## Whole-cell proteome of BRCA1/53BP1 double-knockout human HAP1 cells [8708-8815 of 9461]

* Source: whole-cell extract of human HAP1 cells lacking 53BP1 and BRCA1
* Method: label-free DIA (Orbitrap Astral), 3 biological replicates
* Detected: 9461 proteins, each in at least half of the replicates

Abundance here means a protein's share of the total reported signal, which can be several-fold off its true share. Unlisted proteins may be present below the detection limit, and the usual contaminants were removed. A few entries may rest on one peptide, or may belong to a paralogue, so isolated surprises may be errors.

| gene name | accession | protein name | abundance (ppm) | seen in |
| --- | --- | --- | --- | --- |
| MAPK8IP3 | Q9UPT6 | C-Jun-amino-terminal kinase-interacting protein 3 | 0.39 | 3/3 |
| TFAP2A | P05549 | Transcription factor AP-2-alpha | 0.39 | 3/3 |
| HOXB13 | Q92826 | Homeobox protein Hox-B13 | 0.39 | 3/3 |
| IRX5/IRX3/IRX6/… | P78411 | Iroquois-class homeodomain protein IRX-5 | 0.39 | 3/3 |
| KCTD7 | Q96MP8 | BTB/POZ domain-containing protein KCTD7 | 0.39 | 3/3 |
| ZNF620 | Q6ZNG0 | Zinc finger protein 620 | 0.39 | 2/3 |
| ITGB3BP | Q13352 | Centromere protein R | 0.39 | 3/3 |
| ABHD17A | Q96GS6 | Alpha/beta hydrolase domain-containing protein 17A | 0.39 | 3/3 |
| PIM2 | Q9P1W9 | Serine/threonine-protein kinase pim-2 | 0.38 | 3/3 |
| DENND4B | O75064 | DENN domain-containing protein 4B | 0.38 | 3/3 |
| NXT2 | Q9NPJ8 | NTF2-related export protein 2 | 0.38 | 3/3 |
| HDAC10 | Q969S8 | Polyamine deacetylase HDAC10 | 0.38 | 3/3 |
| G2E3 | Q7L622 | G2/M phase-specific E3 ubiquitin-protein ligase | 0.38 | 3/3 |
| LEPROTL1 | O95214 | Leptin receptor overlapping transcript-like 1 | 0.38 | 3/3 |
| ZNF7 | P17097 | Zinc finger protein 7 | 0.38 | 3/3 |
| NPW | Q8N729 | Neuropeptide W | 0.38 | 3/3 |
| SLC35D1 | Q9NTN3 | Nucleotide sugar transporter SLC35D1 | 0.38 | 3/3 |
| GRAMD1B | Q3KR37 | Protein Aster-B | 0.38 | 3/3 |
| PTCH1 | Q13635 | Protein patched homolog 1 | 0.37 | 3/3 |
| JOSD1 | Q15040 | Josephin-1 | 0.37 | 3/3 |
| CCNJ | Q5T5M9 | Cyclin-J | 0.37 | 3/3 |
| CFAP61 | Q8NHU2 | Cilia- and flagella-associated protein 61 | 0.37 | 3/3 |
| RNF6 | Q9Y252 | E3 ubiquitin-protein ligase RNF6 | 0.37 | 3/3 |
| CYP4V2 | Q6ZWL3 | Cytochrome P450 4V2 | 0.37 | 3/3 |
| TMEM98 | Q9Y2Y6 | Transmembrane protein 98 | 0.37 | 3/3 |
| MFSD13A | Q14CX5 | Transmembrane protein 180 | 0.37 | 3/3 |
| CYP27C1 | Q4G0S4 | Cytochrome P450 27C1 | 0.37 | 3/3 |
| THSD7B | Q9C0I4 | Thrombospondin type-1 domain-containing protein 7B | 0.37 | 3/3 |
| MAML2 | Q8IZL2 | Mastermind-like protein 2 | 0.37 | 3/3 |
| CUEDC1 | Q9NWM3 | CUE domain-containing protein 1 | 0.37 | 3/3 |
| ZUP1 | Q96AP4 | Zinc finger-containing ubiquitin peptidase 1 | 0.36 | 3/3 |
| MSANTD4 | Q8NCY6 | Myb/SANT-like DNA-binding domain-containing protein 4 | 0.36 | 3/3 |
| IFFO2 | Q5TF58 | Intermediate filament family orphan 2 | 0.36 | 3/3 |
| ASB8 | Q9H765 | Ankyrin repeat and SOCS box protein 8 | 0.36 | 3/3 |
| SLC25A39 | Q9BZJ4 | Mitochondrial glutathione transporter SLC25A39 | 0.36 | 3/3 |
| TRPV4 | Q9HBA0 | Transient receptor potential cation channel subfamily V member 4 | 0.36 | 3/3 |
| BSPRY | Q5W0U4 | B box and SPRY domain-containing protein | 0.36 | 3/3 |
| SLC35D2 | Q76EJ3 | Nucleotide sugar transporter SLC35D2 | 0.36 | 3/3 |
| USP17L15/USP17L12/USP17L22/… | C9J2P7 | Ubiquitin carboxyl-terminal hydrolase 17-like protein 15 | 0.36 | 2/3 |
| ERCC8 | Q13216 | DNA excision repair protein ERCC-8 | 0.36 | 3/3 |
| ZSCAN26 | Q16670 | Zinc finger and SCAN domain-containing protein 26 | 0.36 | 3/3 |
| FGFRL1 | Q8N441 | Fibroblast growth factor receptor-like 1 | 0.36 | 3/3 |
| FANCM | Q8IYD8 | Fanconi anemia group M protein | 0.36 | 3/3 |
| RNF150 | Q9ULK6 | RING finger protein 150 | 0.36 | 3/3 |
| PLCE1 | Q9P212 | 1-phosphatidylinositol 4,5-bisphosphate phosphodiesterase epsilon-1 | 0.35 | 3/3 |
| PALB2 | Q86YC2 | Partner and localizer of BRCA2 | 0.35 | 3/3 |
| RHBDD3 | Q9Y3P4 | Rhomboid domain-containing protein 3 | 0.35 | 3/3 |
| RUNX1 | Q01196 | Runt-related transcription factor 1 | 0.35 | 3/3 |
| AKAP7 | Q9P0M2 | A-kinase anchor protein 7 isoform gamma | 0.35 | 3/3 |
| THAP3 | Q8WTV1 | THAP domain-containing protein 3 | 0.35 | 3/3 |
| AUNIP | Q9H7T9 | Aurora kinase A- and ninein-interacting protein | 0.35 | 3/3 |
| ROBO2 | Q9HCK4 | Roundabout homolog 2 | 0.35 | 3/3 |
| DACT3 | Q96B18 | Dapper homolog 3 | 0.35 | 3/3 |
| TRMO | Q9BU70 | tRNA (adenine(37)-N6)-methyltransferase | 0.35 | 2/3 |
| SLC35C2 | Q9NQQ7 | Solute carrier family 35 member C2 | 0.35 | 2/3 |
| MED12L | Q86YW9 | Mediator of RNA polymerase II transcription subunit 12-like protein | 0.35 | 2/3 |
| ACADL | P28330 | Long-chain specific acyl-CoA dehydrogenase, mitochondrial | 0.35 | 3/3 |
| BTG2 | P78543 | Protein BTG2 | 0.35 | 3/3 |
| SULT1A3/SULT1A4 | P0DMM9 | Sulfotransferase 1A3 | 0.34 | 3/3 |
| PLCXD1 | Q9NUJ7 | PI-PLC X domain-containing protein 1 | 0.34 | 3/3 |
| NLK | Q9UBE8 | Serine/threonine-protein kinase NLK | 0.34 | 3/3 |
| TSPAN9 | O75954 | Tetraspanin-9 | 0.34 | 2/3 |
| IFT43 | Q96FT9 | Intraflagellar transport protein 43 homolog | 0.34 | 3/3 |
| SOX7 | Q9BT81 | Transcription factor SOX-7 | 0.34 | 2/3 |
| PIF1 | Q9H611 | ATP-dependent DNA helicase PIF1 | 0.34 | 3/3 |
| FREM2 | Q5SZK8 | FRAS1-related extracellular matrix protein 2 | 0.34 | 3/3 |
| C8orf82 | Q6P1X6 | UPF0598 protein C8orf82 | 0.34 | 3/3 |
| SLC24A4 | Q8NFF2 | Sodium/potassium/calcium exchanger 4 | 0.34 | 2/3 |
| MNS1 | Q8NEH6 | Meiosis-specific nuclear structural protein 1 | 0.34 | 3/3 |
| CCDC138 | Q96M89 | Coiled-coil domain-containing protein 138 | 0.34 | 3/3 |
| SH3BGRL2 | Q9UJC5 | SH3 domain-binding glutamic acid-rich-like protein 2 | 0.34 | 2/3 |
| PRAG1 | Q86YV5 | Inactive tyrosine-protein kinase PRAG1 | 0.34 | 3/3 |
| SLC25A36 | Q96CQ1 | Solute carrier family 25 member 36 | 0.34 | 3/3 |
| SGMS1 | Q86VZ5 | Phosphatidylcholine:ceramide cholinephosphotransferase 1 | 0.33 | 3/3 |
| ATF3 | P18847 | Cyclic AMP-dependent transcription factor ATF-3 | 0.33 | 3/3 |
| MED31 | Q9Y3C7 | Mediator of RNA polymerase II transcription subunit 31 | 0.33 | 3/3 |
| IFIT1 | P09914 | Antiviral innate immune response effector IFIT1 | 0.33 | 3/3 |
| DCLRE1A | Q6PJP8 | DNA cross-link repair 1A protein | 0.33 | 3/3 |
| FURIN | P09958 | Furin | 0.33 | 3/3 |
| FNIP2 | Q9P278 | Folliculin-interacting protein 2 | 0.33 | 3/3 |
| SLC25A53 | Q5H9E4 | Solute carrier family 25 member 53 | 0.33 | 3/3 |
| CEP89 | Q96ST8 | Centrosomal protein of 89 kDa | 0.33 | 3/3 |
| NRN1 | Q9NPD7 | Neuritin | 0.33 | 3/3 |
| FBXL15 | Q9H469 | F-box/LRR-repeat protein 15 | 0.33 | 3/3 |
| BACE1 | P56817 | Beta-secretase 1 | 0.33 | 3/3 |
| RFNG | Q9Y644 | Beta-1,3-N-acetylglucosaminyltransferase radical fringe | 0.32 | 2/3 |
| TANGO2 | Q6ICL3 | Transport and Golgi organization protein 2 homolog | 0.32 | 2/3 |
| ARHGAP44 | Q17R89 | Rho GTPase-activating protein 44 | 0.32 | 3/3 |
| POLH | Q9Y253 | DNA polymerase eta | 0.32 | 2/3 |
| ZNF268 | Q14587 | Zinc finger protein 268 | 0.32 | 3/3 |
| SLC36A1 | Q7Z2H8 | Proton-coupled amino acid transporter 1 | 0.32 | 3/3 |
| MAST1 | Q9Y2H9 | Microtubule-associated serine/threonine-protein kinase 1 | 0.32 | 3/3 |
| ZNF436 | Q9C0F3 | Zinc finger protein 436 | 0.32 | 3/3 |
| JADE2 | Q9NQC1 | E3 ubiquitin-protein ligase Jade-2 | 0.32 | 3/3 |
| PRR5 | P85299 | Proline-rich protein 5 | 0.32 | 3/3 |
| RBM48 | Q5RL73 | RNA-binding protein 48 | 0.32 | 3/3 |
| FEM1C | Q96JP0 | Protein fem-1 homolog C | 0.32 | 2/3 |
| ITPRIPL1 | Q6GPH6 | Inositol 1,4,5-trisphosphate receptor-interacting protein-like 1 | 0.32 | 2/3 |
| NFATC2 | Q13469 | Nuclear factor of activated T-cells, cytoplasmic 2 | 0.32 | 3/3 |
| SULT1A1/SULT1A3/SULT1A4/… | P50225 | Sulfotransferase 1A1 | 0.32 | 3/3 |
| REX1BD | Q96EN9 | Required for excision 1-B domain-containing protein | 0.31 | 2/3 |
| AMBRA1 | Q9C0C7 | Activating molecule in BECN1-regulated autophagy protein 1 | 0.31 | 3/3 |
| COL26A1 | Q96A83 | Collagen alpha-1(XXVI) chain | 0.31 | 3/3 |
| HS6ST1 | O60243 | Heparan-sulfate 6-O-sulfotransferase 1 | 0.31 | 3/3 |
| SEMA4F | O95754 | Semaphorin-4F | 0.31 | 3/3 |
| SHFL | Q9NUL5 | Shiftless antiviral inhibitor of ribosomal frameshifting protein | 0.31 | 3/3 |
| ZSCAN5A | Q9BUG6 | Zinc finger and SCAN domain-containing protein 5A | 0.3 | 3/3 |
| KLHL8 | Q9P2G9 | Kelch-like protein 8 | 0.3 | 3/3 |